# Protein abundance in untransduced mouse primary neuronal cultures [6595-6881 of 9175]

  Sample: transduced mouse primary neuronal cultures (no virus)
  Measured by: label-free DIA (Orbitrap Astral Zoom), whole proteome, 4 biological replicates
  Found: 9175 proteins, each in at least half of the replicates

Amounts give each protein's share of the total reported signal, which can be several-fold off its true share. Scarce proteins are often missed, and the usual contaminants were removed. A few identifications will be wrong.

| Rank | Symbol | Name | Abundance (ppm) |
| --- | --- | --- | --- |
| 6595 | Timm17a | Mitochondrial import inner membrane translocase subunit Tim17-A | 3.8 |
| 6596 | Zfand6 | AN1-type zinc finger protein 6 | 3.8 |
| 6597 | Bbs7 | BBSome complex member BBS7 | 3.8 |
| 6598 | Rrp7a | Ribosomal RNA-processing protein 7 homolog A | 3.8 |
| 6599 | Gpam | Glycerol-3-phosphate acyltransferase 1, mitochondrial | 3.8 |
| 6600 | Rpp40 | Ribonuclease P protein subunit p40 | 3.8 |
| 6601 | Garre1 |  | 3.8 |
| 6602 | Ero1b | ERO1-like protein beta | 3.8 |
| 6603 | Tox2 |  | 3.8 |
| 6604 | Acot6 | Acyl-coenzyme A thioesterase 6 | 3.8 |
| 6605 | Sema4a | Semaphorin-4A | 3.8 |
| 6606 | Tdp1 | Tyrosyl-DNA phosphodiesterase 1 | 3.8 |
| 6607 | Ciao2b | Cytosolic iron-sulfur assembly component 2B | 3.8 |
| 6608 | Mettl21A | Protein N-lysine methyltransferase METTL21A | 3.8 |
| 6609 | Mdk | Midkine | 3.8 |
| 6610 | Galc | Galactocerebrosidase | 3.8 |
| 6611 | Slc35a3 | UDP-N-acetylglucosamine transporter | 3.8 |
| 6612 | Atg14 | Beclin 1-associated autophagy-related key regulator | 3.8 |
| 6613 | Ankrd34b | Ankyrin repeat domain-containing protein 34B | 3.8 |
| 6614 | Tle2 | Transducin-like enhancer protein 2 | 3.7 |
| 6615 | Pde8b | High affinity cAMP-specific and IBMX-insensitive 3',5'-cyclic phosphodiesterase 8B | 3.7 |
| 6616 | Gm55359 | Predicted gene, 55359 | 3.7 |
| 6617 | Znf219 | Zinc finger protein 219 | 3.7 |
| 6618 | Arhgef4 | Rho guanine nucleotide exchange factor 4 | 3.7 |
| 6619 | Med31 | Mediator of RNA polymerase II transcription subunit 31 | 3.7 |
| 6620 | Dock10 | Dedicator of cytokinesis protein 10 | 3.7 |
| 6621 | Kifc3 | Kinesin-like protein KIFC3 | 3.7 |
| 6622 | Trp53rka |  | 3.7 |
| 6623 | Nexn | Nexilin | 3.7 |
| 6624 | Lmo7 |  | 3.7 |
| 6625 | Obi1 | ORC ubiquitin ligase 1 | 3.7 |
| 6626 | Uhrf2 | E3 ubiquitin-protein ligase UHRF2 | 3.7 |
| 6627 | Zbtb33 | Transcriptional regulator Kaiso | 3.7 |
| 6628 | Sec22a | Vesicle-trafficking protein SEC22a | 3.7 |
| 6629 | Mpdz | Multiple PDZ domain protein | 3.7 |
| 6630 | Ppp1r3d |  | 3.7 |
| 6631 | Naf1 | H/ACA ribonucleoprotein complex non-core subunit NAF1 | 3.7 |
| 6632 | Plod2 | Procollagen-lysine,2-oxoglutarate 5-dioxygenase 2 | 3.7 |
| 6633 | Chgb | Secretogranin-1 | 3.7 |
| 6634 | Selenow | Selenoprotein W | 3.7 |
| 6635 | Pfkfb3 |  | 3.7 |
| 6636 | Fnip1 | Folliculin-interacting protein 1 | 3.7 |
| 6637 | Phf10 | PHD finger protein 10 | 3.7 |
| 6638 | Cd276 | CD276 antigen | 3.7 |
| 6639 | Tada1 | Transcriptional adapter 1 | 3.7 |
| 6640 | Prag1 | Inactive tyrosine-protein kinase PRAG1 | 3.7 |
| 6641 | Gtf2f1 | General transcription factor IIF subunit 1 | 3.7 |
| 6642 | Sdad1 | Protein SDA1 homolog | 3.7 |
| 6643 | Sdk1 | Protein sidekick-1 | 3.7 |
| 6644 | Pts | 6-pyruvoyl tetrahydrobiopterin synthase | 3.7 |
| 6645 | Clic1 | Chloride intracellular channel protein 1 | 3.7 |
| 6646 | Scn1b | Sodium channel regulatory subunit beta-1 | 3.7 |
| 6647 | Exosc8 | Exosome complex component RRP43 | 3.7 |
| 6648 | Rnf157 | E3 ubiquitin ligase Rnf157 | 3.7 |
| 6649 | Ppan | Suppressor of SWI4 1 homolog | 3.7 |
| 6650 | Bivm | Basic immunoglobulin-like variable motif-containing protein | 3.7 |
| 6651 | Abcg2 | Broad substrate specificity ATP-binding cassette transporter ABCG2 | 3.7 |
| 6652 | Chrm3 | Muscarinic acetylcholine receptor M3 | 3.7 |
| 6653 | Gnpnat1 | Glucosamine 6-phosphate N-acetyltransferase | 3.7 |
| 6654 | Lipa | Lysosomal acid lipase/cholesteryl ester hydrolase | 3.7 |
| 6655 | Pcdh11x |  | 3.7 |
| 6656 | Gtf2h4 | General transcription factor IIH subunit 4 | 3.6 |
| 6657 | Ncaph | Condensin complex subunit 2 | 3.6 |
| 6658 | Zfp41 | Zinc finger protein 41 | 3.6 |
| 6659 | Polr1b | DNA-directed RNA polymerase I subunit RPA2 | 3.6 |
| 6660 | Zdhhc20 | Palmitoyltransferase ZDHHC20 | 3.6 |
| 6661 | Ank1 | Ankyrin-1 | 3.6 |
| 6662 | Dok5 | Docking protein 5 | 3.6 |
| 6663 | Fbrs | Probable fibrosin-1 | 3.6 |
| 6664 | Ift27 | Intraflagellar transport protein 27 homolog | 3.6 |
| 6665 | Zkscan1 | Zinc finger protein with KRAB and SCAN domains 1 | 3.6 |
| 6666 | Spred3 | Sprouty-related, EVH1 domain-containing protein 3 | 3.6 |
| 6667 | Alkbh5 | RNA demethylase ALKBH5 | 3.6 |
| 6668 | Tspan4 | Tetraspanin-4 | 3.6 |
| 6669 | Abcd2 | ATP-binding cassette sub-family D member 2 | 3.6 |
| 6670 | Stk16 | Serine/threonine-protein kinase 16 | 3.6 |
| 6671 | Tyro3 | Tyrosine-protein kinase receptor TYRO3 | 3.6 |
| 6672 | Trub1 | Pseudouridylate synthase TRUB1 | 3.6 |
| 6673 | Tmem131 | Transmembrane protein 131 | 3.6 |
| 6674 | Rbmx2 | RNA-binding motif protein, X-linked 2 | 3.6 |
| 6675 | Zbtb47 |  | 3.6 |
| 6676 | Creb3 | Cyclic AMP-responsive element-binding protein 3 | 3.6 |
| 6677 | Eml6 | Echinoderm microtubule-associated protein-like 6 | 3.6 |
| 6678 | Pdlim4 | PDZ and LIM domain protein 4 | 3.6 |
| 6679 | Sfr1 | Swi5-dependent recombination DNA repair protein 1 homolog | 3.6 |
| 6680 | Trim41 | E3 ubiquitin-protein ligase TRIM41 | 3.6 |
| 6681 | Pigb | GPI alpha-1,2-mannosyltransferase 3 | 3.6 |
| 6682 | Sanbr | SANT and BTB domain regulator of class switch recombination | 3.6 |
| 6683 | Adamts1 | A disintegrin and metalloproteinase with thrombospondin motifs 1 | 3.6 |
| 6684 | Dcp1b | mRNA-decapping enzyme 1B | 3.6 |
| 6685 | Ndor1 | NADPH-dependent diflavin oxidoreductase 1 | 3.6 |
| 6686 | Ppp4r2 | Serine/threonine-protein phosphatase 4 regulatory subunit 2 | 3.6 |
| 6687 | Tab2 | TGF-beta-activated kinase 1 and MAP3K7-binding protein 2 | 3.6 |
| 6688 | Cdk4 | Cyclin-dependent kinase 4 | 3.6 |
| 6689 | Btbd9 | BTB/POZ domain-containing protein 9 | 3.6 |
| 6690 | Ube2j2 | Ubiquitin-conjugating enzyme E2 J2 | 3.5 |
| 6691 | Ambra1 | Activating molecule in BECN1-regulated autophagy protein 1 | 3.5 |
| 6692 | Wdcp | WD repeat and coiled-coil-containing protein | 3.5 |
| 6693 | Synj2bp | Synaptojanin-2-binding protein | 3.5 |
| 6694 | Brf1 | Transcription factor IIIB 90 kDa subunit | 3.5 |
| 6695 | Cers4 | Ceramide synthase 4 | 3.5 |
| 6696 | Phaf1 | Phagosome assembly factor 1 | 3.5 |
| 6697 | Dtx2 | Probable E3 ubiquitin-protein ligase DTX2 | 3.5 |
| 6698 | Brpf1 | Peregrin | 3.5 |
| 6699 | Ift25 | Intraflagellar transport protein 25 homolog | 3.5 |
| 6700 | Adat3 | Probable inactive tRNA-specific adenosine deaminase-like protein 3 | 3.5 |
| 6701 | Ccpg1 | Cell cycle progression protein 1 | 3.5 |
| 6702 | Hlcs | Biotin--protein ligase | 3.5 |
| 6703 | Lig4 | DNA ligase 4 | 3.5 |
| 6704 | Ripor2 | Rho family-interacting cell polarization regulator 2 | 3.5 |
| 6705 | Cggbp1 | CGG triplet repeat-binding protein 1 | 3.5 |
| 6706 | Scrn2 | Secernin-2 | 3.5 |
| 6707 | Bcl2 | Apoptosis regulator Bcl-2 | 3.5 |
| 6708 | Arb2a | Cotranscriptional regulator ARB2A | 3.5 |
| 6709 | Mtmr12 | Myotubularin-related protein 12 | 3.5 |
| 6710 | Pcsk1n | ProSAAS | 3.5 |
| 6711 | Zfp62 | Zinc finger protein 62 | 3.5 |
| 6712 | Sh3bp5l | SH3 domain-binding protein 5-like | 3.5 |
| 6713 | Prkcz | Protein kinase C zeta type | 3.5 |
| 6714 | Tmem94 | Transmembrane protein 94 | 3.5 |
| 6715 | Cfap410 | Cilia- and flagella-associated protein 410 | 3.5 |
| 6716 | Sox2 | Transcription factor SOX-2 | 3.5 |
| 6717 | Gpx7 | Glutathione peroxidase 7 | 3.5 |
| 6718 | Tmem59l | Transmembrane protein 59-like | 3.5 |
| 6719 | Dcaf12l1 | DDB1- and CUL4-associated factor 12-like protein 1 | 3.5 |
| 6720 | Ncoa3 | Nuclear receptor coactivator 3 | 3.5 |
| 6721 | Fcsk | L-fucose kinase | 3.5 |
| 6722 | Gtpbp3 | 5-taurinomethyluridine-[tRNA] synthase subunit GTPB3, mitochondrial | 3.5 |
| 6723 | Uck2 | Uridine-cytidine kinase 2 | 3.5 |
| 6724 | Guf1 | Translation factor Guf1, mitochondrial | 3.4 |
| 6725 | Ciao3 | Cytosolic iron-sulfur assembly component 3 | 3.4 |
| 6726 | Nfx1 | Transcriptional repressor NF-X1 | 3.4 |
| 6727 | Parg | Poly(ADP-ribose) glycohydrolase | 3.4 |
| 6728 | Noc3l | Nucleolar complex protein 3 homolog | 3.4 |
| 6729 | Nsun5 | 28S rRNA (cytosine-C(5))-methyltransferase | 3.4 |
| 6730 | Gjd2 | Gap junction delta-2 protein | 3.4 |
| 6731 | Acbd6 | Acyl-CoA-binding domain-containing protein 6 | 3.4 |
| 6732 | Cables1 | CDK5 and ABL1 enzyme substrate 1 | 3.4 |
| 6733 | Tusc2 | Tumor suppressor candidate 2 | 3.4 |
| 6734 | St8sia4 | CMP-N-acetylneuraminate-poly-alpha-2,8-sialyltransferase | 3.4 |
| 6735 | Ppp1r3e | Protein phosphatase 1 regulatory subunit 3E | 3.4 |
| 6736 | Srebf2 | Sterol regulatory element-binding protein 2 | 3.4 |
| 6737 | Prr7 | Proline-rich protein 7 | 3.4 |
| 6738 | Dbr1 | Lariat debranching enzyme | 3.4 |
| 6739 | Fam133b | Protein FAM133B | 3.4 |
| 6740 | Sft2d3 | Vesicle transport protein SFT2C | 3.4 |
| 6741 | Ccnd3 | G1/S-specific cyclin-D3 | 3.4 |
| 6742 | Ccp110 | Centriolar coiled-coil protein of 110 kDa | 3.4 |
| 6743 | 2700097O09Rik |  | 3.4 |
| 6744 | Kirrel1 | Kin of IRRE-like protein 1 | 3.4 |
| 6745 | Rbfox1 | RNA binding protein fox-1 homolog 1 | 3.4 |
| 6746 | Kifc2 | Kinesin-like protein KIFC2 | 3.4 |
| 6747 | Cst3 | Cystatin-C | 3.4 |
| 6748 | Tspan9 | Tetraspanin-9 | 3.4 |
| 6749 | Slc5a3 | Sodium/myo-inositol cotransporter | 3.4 |
| 6750 | Phka1 | Phosphorylase b kinase regulatory subunit alpha, skeletal muscle isoform | 3.4 |
| 6751 | Pak4 | Serine/threonine-protein kinase PAK 4 | 3.4 |
| 6752 | Reep3 | Receptor expression-enhancing protein 3 | 3.3 |
| 6753 | Eif2ak3 | Eukaryotic translation initiation factor 2-alpha kinase 3 | 3.3 |
| 6754 | Arl5b | ADP-ribosylation factor-like protein 5B | 3.3 |
| 6755 | Kif7 | Kinesin-like protein KIF7 | 3.3 |
| 6756 | Nacc1 | Nucleus accumbens-associated protein 1 | 3.3 |
| 6757 | Gtf2h1 | General transcription factor IIH subunit 1 | 3.3 |
| 6758 | Foxp4 | Forkhead box protein P4 | 3.3 |
| 6759 | Kansl3 | KAT8 regulatory NSL complex subunit 3 | 3.3 |
| 6760 | Tmem53 | Transmembrane protein 53 | 3.3 |
| 6761 | Gdf11 | Growth/differentiation factor 11 | 3.3 |
| 6762 | Asb6 | Ankyrin repeat and SOCS box protein 6 | 3.3 |
| 6763 | Tle1 | Transducin-like enhancer protein 1 | 3.3 |
| 6764 | Abhd5 | 1-acylglycerol-3-phosphate O-acyltransferase ABHD5 | 3.3 |
| 6765 | Tmod3 | Tropomodulin-3 | 3.3 |
| 6766 | Ten1 | CST complex subunit TEN1 | 3.3 |
| 6767 | Smdt1 | Essential MCU regulator, mitochondrial | 3.3 |
| 6768 | Eri1 | 3'-5' exoribonuclease 1 | 3.3 |
| 6769 | Tdrd3 | Tudor domain-containing protein 3 | 3.3 |
| 6770 | Cfap36 | Cilia- and flagella-associated protein 36 | 3.3 |
| 6771 | Npm3 | Nucleoplasmin-3 | 3.3 |
| 6772 | Ace | Angiotensin-converting enzyme | 3.3 |
| 6773 | Irs1 | Insulin receptor substrate 1 | 3.3 |
| 6774 | Kiaa2013 | Uncharacterized protein KIAA2013 | 3.3 |
| 6775 | Moap1 | Modulator of apoptosis 1 | 3.3 |
| 6776 | Arhgef6 | Rho guanine nucleotide exchange factor 6 | 3.3 |
| 6777 | Sema3a | Semaphorin-3A | 3.3 |
| 6778 | Kri1 | Protein KRI1 homolog | 3.3 |
| 6779 | Epha7 | Ephrin type-A receptor 7 | 3.3 |
| 6780 | Ssx2ip | Afadin- and alpha-actinin-binding protein | 3.3 |
| 6781 | Grpel2 | GrpE protein homolog 2, mitochondrial | 3.3 |
| 6782 | Kct2 | Keratinocyte-associated transmembrane protein 2 | 3.3 |
| 6783 | Fcf1 | rRNA-processing protein FCF1 homolog | 3.3 |
| 6784 | Nckap5l | Nck-associated protein 5-like | 3.3 |
| 6785 | Fbxo7 | F-box only protein 7 | 3.3 |
| 6786 | Qtrt2 | Queuine tRNA-ribosyltransferase accessory subunit 2 | 3.3 |
| 6787 | Vit | Vitrin | 3.3 |
| 6788 | Paat | ATPase PAAT | 3.3 |
| 6789 | Hdhd5 | Haloacid dehalogenase-like hydrolase domain-containing 5 | 3.3 |
| 6790 | Spag7 | Sperm-associated antigen 7 | 3.3 |
| 6791 | Hunk | Hormonally up-regulated neu tumor-associated kinase | 3.3 |
| 6792 | Atr | Serine/threonine-protein kinase ATR | 3.3 |
| 6793 | Prkcd | Protein kinase C delta type | 3.3 |
| 6794 | Mfsd5 | Molybdate-anion transporter | 3.3 |
| 6795 | Tmem164 | Transmembrane protein 164 | 3.3 |
| 6796 | Cx3cl1 | Fractalkine | 3.3 |
| 6797 | Pml | Protein PML | 3.3 |
| 6798 | Stk3 | Serine/threonine-protein kinase 3 | 3.3 |
| 6799 | Tmbim6 | Bax inhibitor 1 | 3.3 |
| 6800 | Peg3 | Paternally-expressed gene 3 protein | 3.3 |
| 6801 | Tubg2 | Tubulin gamma-2 chain | 3.3 |
| 6802 | Rtn4rl1 | Reticulon-4 receptor-like 1 | 3.3 |
| 6803 | Ppp4r4 | Serine/threonine-protein phosphatase 4 regulatory subunit 4 | 3.2 |
| 6804 | Sfrp2 | Secreted frizzled-related protein 2 | 3.2 |
| 6805 | C1qc | Complement C1q subcomponent subunit C | 3.2 |
| 6806 | Dync2li1 | Cytoplasmic dynein 2 light intermediate chain 1 | 3.2 |
| 6807 | Mospd1 | Motile sperm domain-containing protein 1 | 3.2 |
| 6808 | Ebag9 | Receptor-binding cancer antigen expressed on SiSo cells | 3.2 |
| 6809 | Cactin | Splicing factor Cactin | 3.2 |
| 6810 | Gcfc2 | Intron Large complex component GCFC2 | 3.2 |
| 6811 | Arfrp1 | ADP-ribosylation factor-related protein 1 | 3.2 |
| 6812 | Phlda1 | Pleckstrin homology-like domain family A member 1 | 3.2 |
| 6813 | Rrp8 | Ribosomal RNA-processing protein 8 | 3.2 |
| 6814 | Ep300 | Histone acetyltransferase p300 | 3.2 |
| 6815 | Atp6v0a2 | V-type proton ATPase 116 kDa subunit a 2 | 3.2 |
| 6816 | Spryd3 |  | 3.2 |
| 6817 | Leng1 | Leukocyte receptor cluster member 1 homolog | 3.2 |
| 6818 | Lyrm4 | LYR motif-containing protein 4 | 3.2 |
| 6819 | Tent4a | Terminal nucleotidyltransferase 4A | 3.2 |
| 6820 | Spred2 | Sprouty-related, EVH1 domain-containing protein 2 | 3.2 |
| 6821 | Ube2h | Ubiquitin-conjugating enzyme E2 H | 3.2 |
| 6822 | Tpd52 | Tumor protein D52 | 3.2 |
| 6823 | Rex1bd | Required for excision 1-B domain-containing protein | 3.2 |
| 6824 | Bnip3 | BCL2/adenovirus E1B 19 kDa protein-interacting protein 3 | 3.2 |
| 6825 | Thsd4 | Thrombospondin type-1 domain-containing protein 4 | 3.2 |
| 6826 | Bcl2l1 | Bcl-2-like protein 1 | 3.2 |
| 6827 | Dhx33 | ATP-dependent RNA helicase DHX33 | 3.2 |
| 6828 | Tlk1 | Serine/threonine-protein kinase tousled-like 1 | 3.2 |
| 6829 | Zcchc18 | Zinc finger CCHC domain-containing protein 18 | 3.2 |
| 6830 | Lrrtm1 | Leucine-rich repeat transmembrane neuronal protein 1 | 3.2 |
| 6831 | Usb1 | U6 snRNA phosphodiesterase 1 | 3.2 |
| 6832 | Samtor | S-adenosylmethionine sensor upstream of mTORC1 | 3.2 |
| 6833 | B3galt1 | Beta-1,3-galactosyltransferase 1 | 3.2 |
| 6834 | Kat7 | Histone acetyltransferase KAT7 | 3.2 |
| 6835 | Fam151b | Protein FAM151B | 3.2 |
| 6836 | Cers2 | Ceramide synthase 2 | 3.2 |
| 6837 | Prdm8 | PR domain zinc finger protein 8 | 3.2 |
| 6838 | Crppa | D-ribitol-5-phosphate cytidylyltransferase | 3.2 |
| 6839 | Zbtb16 |  | 3.2 |
| 6840 | Ppil3 | Peptidyl-prolyl cis-trans isomerase-like 3 | 3.2 |
| 6841 | Adcyap1 | Pituitary adenylate cyclase-activating polypeptide | 3.1 |
| 6842 | Slc12a7 | Solute carrier family 12 member 7 | 3.1 |
| 6843 | Clmn | Calmin | 3.1 |
| 6844 | Emsy | BRCA2-interacting transcriptional repressor EMSY | 3.1 |
| 6845 | Phax | Phosphorylated adapter RNA export protein | 3.1 |
| 6846 | Tmem135 | Transmembrane protein 135 | 3.1 |
| 6847 | Desi1 | Desumoylating isopeptidase 1 | 3.1 |
| 6848 | Pomt2 | Protein O-mannosyl-transferase 2 | 3.1 |
| 6849 | Kank3 | KN motif and ankyrin repeat domain-containing protein 3 | 3.1 |
| 6850 | Mcc |  | 3.1 |
| 6851 | Kctd17 |  | 3.1 |
| 6852 | Dusp12 | Dual specificity protein phosphatase 12 | 3.1 |
| 6853 | Ghdc | GH3 domain-containing protein | 3.1 |
| 6854 | Scn3a | Sodium channel protein type 3 subunit alpha | 3.1 |
| 6855 | Bbs9 | Protein PTHB1 | 3.1 |
| 6856 | Aamdc | Mth938 domain-containing protein | 3.1 |
| 6857 | Amigo1 | Amphoterin-induced protein 1 | 3.1 |
| 6858 | Wrap73 | WD repeat-containing protein WRAP73 | 3.1 |
| 6859 | Aox1 | Aldehyde oxidase 1 | 3.1 |
| 6860 | Kdm2b | Lysine-specific demethylase 2B | 3.1 |
| 6861 | Rpusd4 | Pseudouridylate synthase RPUSD4, mitochondrial | 3.1 |
| 6862 | Pcdhb17 |  | 3.1 |
| 6863 | Grb14 | Growth factor receptor-bound protein 14 | 3.1 |
| 6864 | Fndc3b | Fibronectin type III domain-containing protein 3B | 3.1 |
| 6865 | Pdcd7 | Programmed cell death protein 7 | 3.1 |
| 6866 | Dmac2 | Distal membrane-arm assembly complex protein 2 | 3.1 |
| 6867 | Tnfaip3 | Tumor necrosis factor alpha-induced protein 3 | 3.1 |
| 6868 | Zc3h7a |  | 3.1 |
| 6869 | Mturn | Maturin | 3.1 |
| 6870 | Phlpp2 | PH domain leucine-rich repeat-containing protein phosphatase 2 | 3.1 |
| 6871 | Uqcr11 | Cytochrome b-c1 complex subunit 10 | 3.1 |
| 6872 | Mpg | DNA-3-methyladenine glycosylase | 3 |
| 6873 | Nat8l | N-acetylaspartate synthetase | 3 |
| 6874 | Klhdc3 | Kelch domain-containing protein 3 | 3 |
| 6875 | Rrp36 | Ribosomal RNA processing protein 36 homolog | 3 |
| 6876 | Ctbs | Di-N-acetylchitobiase | 3 |
| 6877 | Kcnip4 | Kv channel-interacting protein 4 | 3 |
| 6878 | Jag2 | Protein jagged-2 | 3 |
| 6879 | Naa80 | N-alpha-acetyltransferase 80 | 3 |
| 6880 | Brat1 | Integrator complex assembly factor BRAT1 | 3 |
| 6881 | Phf1 | PHD finger protein 1 | 3 |